# Rilp (Rab-interacting lysosomal protein) in Mus musculus [Q5ND29]

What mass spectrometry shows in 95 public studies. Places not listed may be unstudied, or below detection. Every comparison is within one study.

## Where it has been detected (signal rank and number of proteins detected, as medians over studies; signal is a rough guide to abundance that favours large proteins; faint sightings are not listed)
  type II pneumocytes [#470 of 1600 (1 study)]
  neural stem cells [#980 of 3400 (1 study)]
  astrocytes [#1500 of 5500 (1 study)]
  heart left ventricle [#1800 of 4200 (3 studies, 1700 to 1900)]
  left ventricle [#1900 of 4800 (5 studies, 860 to 2700)]
  heart [#1900 of 4500 (20 studies, middle half 1500 to 2500)]
  right ventricle [#2000 of 4900 (3 studies, 1800 to 2100)]
  soleus muscle [#2100 of 4900 (4 studies, 1300 to 3200)]
  diaphragm [#2400 of 6100 (1 study)]
  muscle [#1900 of 3500 (1 study)]
  brown adipose tissue [#2300 of 5300 (2 studies, 2100 to 2600)]
  skeletal muscle [#2200 of 3800 (6 studies, 1300 to 3300)]
  splenic red pulp macrophages [#3000 of 6400 (1 study)]
  liver [#2800 of 5700 (43 studies, middle half 2500 to 3400)]
  left atrium [#2800 of 5500 (1 study)]
  right atrium [#2900 of 5500 (1 study)]
  cardiomyocytes [#3100 of 5800 (2 studies, 2700 to 3500)]
  cecum [#2800 of 4200 (1 study)]
  kidney [#3900 of 7600 (2 studies, 2500 to 5200)]
  glomerulus [#3600 of 6300 (1 study)]
  liver sinusoidal endothelial cells [#3800 of 6500 (1 study)]
  hepatocytes [#4200 of 7600 (3 studies, 1400 to 4700)]
  femur [#4000 of 6200 (1 study)]
  forearm bone [#4200 of 6400 (1 study)]
  hematopoietic progenitor cells [#4200 of 6600 (1 study)]
  jejunum [#5100 of 7600 (2 studies, 3600 to 6600)]

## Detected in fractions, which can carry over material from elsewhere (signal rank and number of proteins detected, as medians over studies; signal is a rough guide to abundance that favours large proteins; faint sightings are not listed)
  retina photoreceptor segments, photoreceptor segments [#570 of 3000 (1 study)]
  gastrocnemius muscle, soluble fraction [#1200 of 4300 (1 study)]

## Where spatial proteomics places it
  cytoplasm [liver]

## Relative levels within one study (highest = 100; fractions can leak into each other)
  left ventricle 100, right ventricle 89, left atrium 47, right atrium 45
  liver 100, kidney 46, brain 23
  heart 100, skeletal muscle 45, liver 39, subcutaneous white adipose tissue 22, down to gonadal adipose tissue 14

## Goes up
  Compound 27 Elovl1 inhibitor (5 days) vs vehicle, in cytoplasmic fraction of bone marrow cells from INR leukemic mice co-cultured with bone marrow endothelial cells: 1.5-fold (n=3)
  Rbm20 R636Q knock-in vs wild type, in NP-40 soluble fraction of left ventricles of 14-17 week old mice: 1.6-fold (n=6)
  advanced NASH (fibrotic) vs normal, in liver of mice: 2-fold (n=8)
  cold (5 °C) vs thermoneutral (30 °C), 3 weeks, in subcutaneous white adipose tissue of male C57BL/6J mice: 2.5-fold (n=5)

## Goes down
  wild-type C. rodentium-attached cells (6 dpi) vs uninfected, in EpCAM+ colonic epithelial cells sorted from distal colon of C57BL/6 mice: 2.1-fold (n=3)
  CRM12 C. rodentium-attached cells (6 dpi) vs uninfected, in EpCAM+ colonic epithelial cells sorted from distal colon of C57BL/6 mice: 1.9-fold (n=3)
  C. rodentium-attached vs non-attached cells, wild-type infection at 6 dpi, in EpCAM+ colonic epithelial cells sorted from distal colon of C57BL/6 mice: 1.8-fold (n=3)
  C. rodentium-attached vs non-attached cells, CRM12 infection at 6 dpi, in EpCAM+ colonic epithelial cells sorted from distal colon of C57BL/6 mice: 1.7-fold (n=3)
  Lrrc58 siRNA A vs scramble siRNA, in primary hepatocytes isolated from mouse liver, cultured: 1.5-fold (n=5)
  Lrrc58 siRNA B vs scramble siRNA, in primary hepatocytes isolated from mouse liver, cultured: 1.4-fold (n=5)
  CDAHFD vs regular chow, in liver of mice: 1.8-fold (n=6)
  24 h 2D culture of primary hepatocytes vs whole liver, in primary hepatocytes isolated from liver of adult male C57BL/6NTac mice and 2D-cultured vs liver of adult male C57BL/6NTac mice: 5.5-fold (n=8)
  Pkp2 conditional knockout vs control, in right ventricle of mice: 1.5-fold (n=5)
  chronic hypoxia vs standard chow diet (normoxia), in right ventricle of adult mice: 1.6-fold (n=4)

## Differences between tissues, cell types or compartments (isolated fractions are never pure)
  kidney vs brain, in Mus musculus: 1.9-fold higher (n=2)
  kidney vs liver, ZT4, in Mus musculus nuclear extract: 1.6-fold lower (n=3)
  kidney vs liver, ZT7, in Mus musculus nuclear extract: 1.9-fold lower (n=3)
  kidney vs liver, ZT10, in Mus musculus nuclear extract: 3.9-fold lower (n=3)
  left atrium vs left ventricle, in heart tissue of mice: 2.1-fold lower (n=3)
  liver vs brain, in Mus musculus: 4.3-fold higher (n=2)
  lung vs liver, ZT7, in Mus musculus nuclear extract: 3.8-fold lower (n=3)
  lung vs liver, ZT10, in Mus musculus nuclear extract: 3.7-fold lower (n=3)
  outer nuclear layer vs photoreceptor segments, in control mice, in Mus musculus: 14-fold lower (n=6)
  right atrium vs right ventricle, in heart tissue of mice: 2-fold lower (n=3)

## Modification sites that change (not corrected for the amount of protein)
  S293 and/or S294 phosphorylation (Q5ND29): ERRα knockout vs wild type, in hearts of 15-week-old male FVB mice: 2.8-fold lower (n=5)
  S293 and/or S294 phosphorylation (Q5ND29): ErbB2 knock-in with ERRα knockout vs wild type, in hearts of 15-week-old male FVB mice: 7.3-fold lower (n=5)
  S293 and/or S294 phosphorylation (Q5ND29): Fgfr2 lacking exon 18 overexpression vs GFP, in mouse NMuMG mammary epithelial cells stably expressing the indicated construct: quantified only in GFP control (n=4)